**Midgut proteins of Ixodes ricinus nymphs fed on blood versus serum**

Nymphs of the tick Ixodes ricinus were fed on a membrane with either whole blood or serum, and their midguts were taken one week after detachment. Ticks cannot synthesise haem and normally obtain it from digesting host haemoglobin, which serum lacks, so the comparison contrasts a diet with red cells and haem against one without. Tick midgut cells take up host proteins by endocytosis and digest them intracellularly with cathepsins.

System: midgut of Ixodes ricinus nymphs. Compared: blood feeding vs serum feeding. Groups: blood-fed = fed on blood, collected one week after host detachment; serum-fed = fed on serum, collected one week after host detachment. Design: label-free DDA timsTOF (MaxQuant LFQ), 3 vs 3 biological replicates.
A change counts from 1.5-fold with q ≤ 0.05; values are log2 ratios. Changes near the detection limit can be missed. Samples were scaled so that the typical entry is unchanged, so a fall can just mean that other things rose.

Of 121 proteins compared, 23 were higher and 17 lower in “blood-fed” than in “serum-fed”.

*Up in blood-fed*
Putative glutathione s-transferase (A0A131Y686): +3.7, 3/3 agree, q=0.02; Trifunctional purine biosynthetic protein adenosine-3 (A0A131Y1X7): +3.6, 3/3 agree, q=0.008; Calponin (A0A131YC21): +3.1, 3/3 agree, q=0.02; Putative hydrolytic enzyme of the alpha/beta hydrolase fold (V5IJN1): +3.0, 3/3 agree, q=0.02; Putative biotinidase and vanin (A0A147BSS4): +2.9, 3/3 agree, q=0.01; Putative peritrophic membrane chitin binding protein (V5GJA3): +2.4, 3/3 agree, q=0.01; Inosine-5-monophosphate dehydrogenase (A0A131Y187): +2.1, 3/3 agree, q=0.008; Putative heat shock cognate 70 isoform 1 (A0A0K8R9H1): +2.1, 3/3 agree, q=0.02; Putative saposin (A0A6B0VEP9): +1.9, 3/3 agree, q=0.03; Calreticulin (A0A0K8RN83): +1.9, 3/3 agree, q=0.05; Catalase (A0A0K8RIX4): +1.8, 3/3 agree, q=0.02; Putative formyltetrahydrofolate dehydrogenase (A0A6B0VEL5): +1.7, 3/3 agree, q=0.01; Putative vitellogenin-2 (V5GJN1): +1.7, 3/3 agree, q=0.04; Putative glutathione s-transferase (A0A147BI33): +1.7, 3/3 agree, q=0.02; Bifunctional purine biosynthesis protein ATIC (V5IJL0): +1.5, 3/3 agree, q=0.02; Putative vitellogenin-1 (V5H340): +1.5, 3/3 agree, q=0.05; Fructose-bisphosphate aldolase (A0A0K8RL54): +1.4, 3/3 agree, q=0.02; Triosephosphate isomerase (A0A0K8RFH3): +1.4, 2/2 agree, q=0.03; Heme-inducible glutathione S-transferase (GST1): +1.1, 3/3 agree, q=0.04; phosphoribosylformylglycinamidine synthase (V5HDX7): +1.0, 3/3 agree, q=0.05.

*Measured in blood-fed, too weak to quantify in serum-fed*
Hemelipoglyco-carrier protein CP3 (cp3): 3/3 replicates; Putative secreted mucin (A0A131Y5F7): 3/3 replicates; Putative secreted protein (V5H181): 3/3 replicates.

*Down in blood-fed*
Putative cathepsin l-like cysteine proteinase b (A0A0K8REA0): -4.2, 3/3 agree, q=0.02; Iristatin (A0A3S6I186): -4.0, 2/2 agree, q=0.004; Putative catalytically inactive chitinase-like lectin (A0A131Y5A7): -3.2, 2/2 agree, q=0.01; Putative farnesoic acid o-methyltransferase (A0A0K8RGT3): -3.0, 3/3 agree, q=0.008; ATP synthase subunit d, mitochondrial (A0A0K8RB29): -2.6, 3/3 agree, q=0.008; Putative cystatin (cyst1): -2.3, 3/3 agree, q=0.01; Putative elongation factor 1-beta (A0A131XUJ4): -2.1, 3/3 agree, q=0.02; Putative mediator of rna polymerase ii transcription subunit 26 (V5H1C5): -2.0, 3/3 agree, q=0.02; Putative farnesoic acid o-methyltransferase (V5HSI0): -1.9, 3/3 agree, q=0.02; Putative death-associated protein (V5I0P4): -1.7, 2/2 agree, q=0.04; Mialostatin (V5H924): -1.6, 3/3 agree, q=0.02; Putative chymotrypsin-c (A0A131XYL3): -1.4, 3/3 agree, q=0.03; Putative tropomyosin (A0A6B0V6B7): -1.4, 3/3 agree, q=0.02; Peptidyl-prolyl cis-trans isomerase (ppiA): -1.3, 3/3 agree, q=0.04.

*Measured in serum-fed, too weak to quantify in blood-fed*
Large ribosomal subunit protein P1 (V5HZT0): 3/3 replicates; Putative deoxyribonuclease ii (A0A147BGZ2): 3/3 replicates; Putative microplusin preprotein (A0A090X937): 3/3 replicates.

Proteins tied to haem handling and oxidative defence are higher after blood feeding: heme-inducible glutathione S-transferase and other glutathione S-transferases, catalase, vitellogenin-1 and -2, and the hemelipoglyco-carrier CP3, which was detected only in blood-fed midguts. Several digestive proteases and their inhibitors are instead higher in serum-fed midguts, notably a cathepsin L-like cysteine proteinase, iristatin, cystatin, mialostatin and chymotrypsin-c. The two diets may also shift the pace of digestion, so some of these differences could reflect timing rather than haem itself.